== NUDC – Nuclear distribution protein C homolog, Callithrix jacchus ==

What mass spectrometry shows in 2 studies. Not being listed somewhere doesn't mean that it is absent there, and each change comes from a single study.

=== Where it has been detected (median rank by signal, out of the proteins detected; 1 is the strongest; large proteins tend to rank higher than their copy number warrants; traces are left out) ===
- testis; no. 160 of 2500 (1 study)
- testicular peritubular cells; no. 300 of 2200 (1 study)

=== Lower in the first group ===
- bleomycin (25 µg/ml, 24 h, analysed after 10 days) vs DMSO vehicle — immortalized marmoset testicular peritubular cells (iMKTPC) in culture — 1.6x (n=4)